Equus caballus Signal transducer and activator of transcription (STAT1)

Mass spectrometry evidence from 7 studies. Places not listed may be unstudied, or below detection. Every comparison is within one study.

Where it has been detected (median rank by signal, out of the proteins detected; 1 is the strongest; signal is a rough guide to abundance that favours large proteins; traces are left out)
- myofibroblasts | rank 280 of 3200 (1 study)
- articular cartilage | rank 410 of 3000 (1 study)
- synovial fluid | rank 200 of 670 (1 study)
- endometrium | rank 880 of 2000 (1 study)
- right atrium | rank 2000 of 4800 (1 study)
- right ventricle | rank 2000 of 4600 (1 study)
- left atrium | rank 1800 of 3500 (2 studies, 1400 to 2100)
- left ventricle | rank 2100 of 4500 (1 study)
- superficial digital flexor tendon | rank 2400 of 4600 (1 study)
- common digital extensor tendon | rank 2300 of 3800 (1 study)
- deep digital flexor tendon | rank 2400 of 3900 (1 study)